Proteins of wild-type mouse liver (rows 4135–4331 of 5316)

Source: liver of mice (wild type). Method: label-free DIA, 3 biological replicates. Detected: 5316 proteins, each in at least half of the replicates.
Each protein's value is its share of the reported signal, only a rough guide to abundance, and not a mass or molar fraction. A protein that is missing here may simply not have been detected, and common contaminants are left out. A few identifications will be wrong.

rank	gene	protein	amount (ppm)	seen in
4135	Ppfia2	Liprin-alpha-2	14	3/3
4136	St3gal1	CMP-N-acetylneuraminate-beta-galactosamide-alpha-2,3-sialyltransferase 1	14	3/3
4137	Pbdc1	Protein PBDC1	14	3/3
4138	Fbxl20	F-box/LRR-repeat protein 20	14	3/3
4139	Ppl	Periplakin	14	3/3
4140	Mlx	Max-like protein X	14	3/3
4141	Wiz	Protein Wiz	14	3/3
4142	Als2cl	ALS2 C-terminal-like protein	14	3/3
4143	Rbms2	RNA-binding motif, single-stranded-interacting protein 2	14	3/3
4144	Rcc1l	RCC1-like G exchanging factor-like protein	14	3/3
4145	Rtp3	Receptor-transporting protein 3	14	3/3
4146	Dnaaf10	Dynein axonemal assembly factor 10	14	3/3
4147	Flt4	Vascular endothelial growth factor receptor 3	14	3/3
4148	Eif2s3y	Eukaryotic translation initiation factor 2 subunit 3, Y-linked	14	3/3
4149	Arvcf	Splicing regulator ARVCF	14	3/3
4150	Pygm	Glycogen phosphorylase, muscle form	14	3/3
4151	Derpc	Decreased expression in renal and prostate cancer protein	14	3/3
4152	Glmn	Glomulin	14	3/3
4153	Ikbkb	Inhibitor of nuclear factor kappa-B kinase subunit beta	14	3/3
4154	Rabl6	Rab-like protein 6	14	3/3
4155	Yrdc	Threonylcarbamoyl-AMP synthase	14	3/3
4156	Trim2	Tripartite motif-containing protein 2	14	3/3
4157	Sema4a	Semaphorin-4A	14	3/3
4158	Trappc1	Trafficking protein particle complex subunit 1	14	3/3
4159	Gatb	Glutamyl-tRNA(Gln) amidotransferase subunit B, mitochondrial	14	3/3
4160	Fhip2a	FHF complex subunit HOOK interacting protein 2A	14	3/3
4161	Nup133	Nuclear pore complex protein Nup133	14	3/3
4162	Ring1	E3 ubiquitin-protein ligase RING1	14	3/3
4163	Tsen34	tRNA-splicing endonuclease subunit Sen34	14	3/3
4164	Noa1	Nitric oxide-associated protein 1	14	3/3
4165	Mta1	Metastasis-associated protein MTA1	14	3/3
4166	Klhdc4	Kelch domain-containing protein 4	14	3/3
4167	Nsun4	5-cytosine rRNA methyltransferase NSUN4	14	3/3
4168	Tmf1	TATA element modulatory factor	14	3/3
4169	Ik	Protein Red	14	3/3
4170	Mbd3	Methyl-CpG-binding domain protein 3	14	3/3
4171	Sbno1	Protein strawberry notch homolog 1	14	3/3
4172	Csrp2	Cysteine and glycine-rich protein 2	14	3/3
4173	R3hdm4	R3H domain-containing protein 4	14	3/3
4174	Tox4	TOX high mobility group box family member 4	14	3/3
4175	Wbp11	WW domain-binding protein 11	14	3/3
4176	Nt5dc1	5'-nucleotidase domain-containing protein 1	14	3/3
4177	Atrx	Transcriptional regulator ATRX	14	3/3
4178	Plxnb1	Plexin-B1	14	3/3
4179	Tmem260	Protein O-mannosyl-transferase TMEM260	14	3/3
4180	Slc9a1	Sodium/hydrogen exchanger 1	14	3/3
4181	Chmp6	Charged multivesicular body protein 6	14	3/3
4182	Traf2	TNF receptor-associated factor 2	14	3/3
4183	Vps37a	Vacuolar protein sorting-associated protein 37A	14	3/3
4184	Ttc4	Tetratricopeptide repeat protein 4	14	3/3
4185	Dpp8	Dipeptidyl peptidase 8	14	3/3
4186	Trmt1	tRNA (guanine(26)-N(2))-dimethyltransferase	14	3/3
4187	Ubr1	E3 ubiquitin-protein ligase UBR1	14	3/3
4188	Atp8b1	Phospholipid-transporting ATPase IC	14	3/3
4189	Ttc7a	Tetratricopeptide repeat protein 7A	14	3/3
4190	Ltf	Lactotransferrin	14	3/3
4191	Mtmr9	Myotubularin-related protein 9	14	3/3
4192	Cog8	Conserved oligomeric Golgi complex subunit 8	14	3/3
4193	Thoc1	THO complex subunit 1	14	3/3
4194	Hcls1	Hematopoietic lineage cell-specific protein	14	3/3
4195	Pan2	PAN2-PAN3 deadenylation complex catalytic subunit Pan2	14	3/3
4196	Asb13	Ankyrin repeat and SOCS box protein 13	14	3/3
4197	Gtpbp8	GTP-binding protein 8	14	3/3
4198	Eri3	ERI1 exoribonuclease 3	14	3/3
4199	Usp38	Ubiquitin carboxyl-terminal hydrolase 38	14	3/3
4200	Rbm19	Probable RNA-binding protein 19	13	3/3
4201	Thtpa	Thiamine-triphosphatase	13	3/3
4202	Cdv3	Protein CDV3	13	3/3
4203	Rcn2	Reticulocalbin-2	13	3/3
4204	Med29	Mediator of RNA polymerase II transcription subunit 29	13	3/3
4205	St3gal4	CMP-N-acetylneuraminate-beta-galactosamide-alpha-2,3-sialyltransferase 4	13	3/3
4206	Ltv1	Protein LTV1 homolog	13	3/3
4207	Irf2bp2	Interferon regulatory factor 2-binding protein 2	13	3/3
4208	Mast3	Microtubule-associated serine/threonine-protein kinase 3	13	3/3
4209	Dcaf1	DDB1- and CUL4-associated factor 1	13	3/3
4210	Imp3	U3 small nucleolar ribonucleoprotein protein IMP3	13	3/3
4211	Qtrt1	Queuine tRNA-ribosyltransferase catalytic subunit 1	13	3/3
4212	Slx9	Ribosome biogenesis protein SLX9 homolog	13	3/3
4213	Nup35	Nucleoporin NUP35	13	3/3
4214	Tubgcp2	Gamma-tubulin complex component 2	13	3/3
4215	Ints5	Integrator complex subunit 5	13	3/3
4216	Alg1	Chitobiosyldiphosphodolichol beta-mannosyltransferase	13	3/3
4217	Ppil4	Peptidyl-prolyl cis-trans isomerase-like 4	13	3/3
4218	Arhgap18	Rho GTPase-activating protein 18	13	3/3
4219	Pak4	Serine/threonine-protein kinase PAK 4	13	3/3
4220	Dicer1	Endoribonuclease Dicer	13	3/3
4221	Atpsckmt	ATP synthase subunit C lysine N-methyltransferase	13	3/3
4222	Usp8	Ubiquitin carboxyl-terminal hydrolase 8	13	3/3
4223	Q91WD4	UPF0415 protein C7orf25 homolog	13	3/3
4224	Cfap43	Cilia- and flagella-associated protein 43	13	3/3
4225	Rnf2	E3 ubiquitin-protein ligase RING2	13	3/3
4226	Mpp7	MAGUK p55 subfamily member 7	13	3/3
4227	Tmem82	Transmembrane protein 82	13	3/3
4228	Wdtc1	WD and tetratricopeptide repeats protein 1	13	3/3
4229	Pikfyve	1-phosphatidylinositol 3-phosphate 5-kinase	13	3/3
4230	Mrpl43	Large ribosomal subunit protein mL43	13	3/3
4231	Tubgcp4	Gamma-tubulin complex component 4	13	3/3
4232	Cnot3	CCR4-NOT transcription complex subunit 3	13	3/3
4233	Epg5	Ectopic P granules protein 5 homolog	13	3/3
4234	Nostrin	Nostrin	13	3/3
4235	Scyl3	Protein-associating with the carboxyl-terminal domain of ezrin	13	3/3
4236	Ankzf1	tRNA endonuclease ANKZF1	13	3/3
4237	Ppp3cb	Serine/threonine-protein phosphatase 2B catalytic subunit beta isoform	13	3/3
4238	Carnmt1	Carnosine N-methyltransferase	13	3/3
4239	Hspa12b	Heat shock 70 kDa protein 12B	13	3/3
4240	Pls1	Plastin-1	13	3/3
4241	Ddx47	Probable ATP-dependent RNA helicase DDX47	13	3/3
4242	Cdc26	Anaphase-promoting complex subunit CDC26	13	3/3
4243	Rps6kb2	Ribosomal protein S6 kinase beta-2	13	3/3
4244	Naa30	N-alpha-acetyltransferase 30	13	3/3
4245	Cant1	Soluble calcium-activated nucleotidase 1	13	3/3
4246	Qrich1	Transcriptional regulator QRICH1	13	3/3
4247	Sptlc1	Serine palmitoyltransferase 1	13	3/3
4248	Lama5	Laminin subunit alpha-5	13	3/3
4249	F7	Coagulation factor VII	13	3/3
4250	Nudt9	ADP-ribose pyrophosphatase, mitochondrial	13	3/3
4251	Ecd	Protein ecdysoneless homolog	13	3/3
4252	Thada	tRNA (32-2'-O)-methyltransferase regulator THADA	13	3/3
4253	Tsc2	Tuberin	13	3/3
4254	Slc30a6	Zinc transporter 6	13	3/3
4255	Adgrg3	Adhesion G protein-coupled receptor G3	13	3/3
4256	Ttc33	Tetratricopeptide repeat protein 33	13	3/3
4257	Ppwd1	Peptidylprolyl isomerase domain and WD repeat-containing protein 1	13	3/3
4258	Chchd5	Coiled-coil-helix-coiled-coil-helix domain-containing protein 5	13	3/3
4259	Wdr73	Integrator complex assembly factor WDR73	13	3/3
4260	Chchd6	MICOS complex subunit Mic25	13	3/3
4261	Lin7c	Protein lin-7 homolog C	13	3/3
4262	Msh2	DNA mismatch repair protein Msh2	13	3/3
4263	Gemin5	Gem-associated protein 5	13	3/3
4264	Foxo1	Forkhead box protein O1	13	3/3
4265	H2-Aa	H-2 class II histocompatibility antigen, A-B alpha chain	13	3/3
4266	Wtap	Pre-mRNA-splicing regulator WTAP	13	3/3
4267	Pop4	Ribonuclease P protein subunit p29	13	3/3
4268	Il6st	Interleukin-6 receptor subunit beta	13	3/3
4269	Noc4l	Nucleolar complex protein 4 homolog	13	3/3
4270	Wipi2	WD repeat domain phosphoinositide-interacting protein 2	13	3/3
4271	Bin3	Bridging integrator 3	13	3/3
4272	Cc2d1a	Coiled-coil and C2 domain-containing protein 1A	13	3/3
4273	Cobl	Protein cordon-bleu	13	3/3
4274	Cd93	Complement component C1q receptor	13	3/3
4275	Necap2	Adaptin ear-binding coat-associated protein 2	13	3/3
4276	Dock6	Dedicator of cytokinesis protein 6	13	3/3
4277	Tmem168	Transmembrane protein 168	13	3/3
4278	Bcar1	Breast cancer anti-estrogen resistance protein 1	13	3/3
4279	Smug1	Single-strand selective monofunctional uracil DNA glycosylase	13	3/3
4280	Ssu72	RNA polymerase II subunit A C-terminal domain phosphatase SSU72	13	3/3
4281	Sco2	Protein SCO2 homolog, mitochondrial	13	3/3
4282	Ppic	Peptidyl-prolyl cis-trans isomerase C	13	3/3
4283	Washc4	WASH complex subunit 4	13	3/3
4284	Mcm4	DNA replication licensing factor MCM4	13	3/3
4285	Rps6ka3	Ribosomal protein S6 kinase alpha-3	13	3/3
4286	Plcl2	Inactive phospholipase C-like protein 2	13	3/3
4287	Utp3	Something about silencing protein 10	13	3/3
4288	Cfd	Complement factor D	13	3/3
4289	Parvb	Beta-parvin	13	3/3
4290	Lama4	Laminin subunit alpha-4	13	3/3
4291	Rrp1	Ribosomal RNA processing protein 1 homolog A	13	3/3
4292	Dnajc8	DnaJ homolog subfamily C member 8	13	3/3
4293	Rhbdd1	Rhomboid-related protein 4	13	3/3
4294	Sin3a	Paired amphipathic helix protein Sin3a	13	3/3
4295	Itga2b	Integrin alpha-IIb	13	3/3
4296	Tfip11	Tuftelin-interacting protein 11	13	3/3
4297	Hdac3	Histone deacetylase 3	13	3/3
4298	Ppp2r5c	Serine/threonine-protein phosphatase 2A 56 kDa regulatory subunit gamma isoform	13	3/3
4299	Rab11fip1	Rab11 family-interacting protein 1	13	3/3
4300	Sap30bp	SAP30-binding protein	13	3/3
4301	Masp2	Mannan-binding lectin serine protease 2	13	3/3
4302	Rabep1	Rab GTPase-binding effector protein 1	13	3/3
4303	Dio1	Type I iodothyronine deiodinase	13	3/3
4304	Gca	Grancalcin	13	3/3
4305	Fmo3	Flavin-containing monooxygenase 3	13	3/3
4306	Usp16	Ubiquitin carboxyl-terminal hydrolase 16	13	3/3
4307	Smcr8	Guanine nucleotide exchange protein SMCR8	12	3/3
4308	P4ha1	Prolyl 4-hydroxylase subunit alpha-1	12	3/3
4309	Apcs	Serum amyloid P-component	12	3/3
4310	P2rx4	P2X purinoceptor 4	12	3/3
4311	Bicd2	Protein bicaudal D homolog 2	12	3/3
4312	Map4k5	Mitogen-activated protein kinase kinase kinase kinase 5	12	3/3
4313	Anxa13	Annexin A13	12	3/3
4314	Vldlr	Very low-density lipoprotein receptor	12	2/3
4315	Abitram	Protein Abitram	12	3/3
4316	Rpp25l	Ribonuclease P protein subunit p25-like protein	12	3/3
4317	Cyria	CYFIP-related Rac1 interactor A	12	3/3
4318	Nudt13	NAD(P)H pyrophosphatase NUDT13, mitochondrial	12	3/3
4319	Fnbp1l	Formin-binding protein 1-like	12	3/3
4320	Hps1	BLOC-3 complex member HPS1	12	3/3
4321	Prkd3	Serine/threonine-protein kinase D3	12	3/3
4322	Pmvk	Phosphomevalonate kinase	12	3/3
4323	Cog7	Conserved oligomeric Golgi complex subunit 7	12	3/3
4324	Stradb	STE20-related kinase adapter protein beta	12	3/3
4325	Ivns1abp	Influenza virus NS1A-binding protein homolog	12	3/3
4326	Plin5	Perilipin-5	12	3/3
4327	Inppl1	Phosphatidylinositol 3,4,5-trisphosphate 5-phosphatase 2	12	3/3
4328	Slc25a40	Mitochondrial glutathione transporter SLC25A40	12	3/3
4329	Stxbp5	Syntaxin-binding protein 5	12	3/3
4330	Isg20l2	Interferon-stimulated 20 kDa exonuclease-like 2	12	3/3
4331	Abhd5	1-acylglycerol-3-phosphate O-acyltransferase ABHD5	12	3/3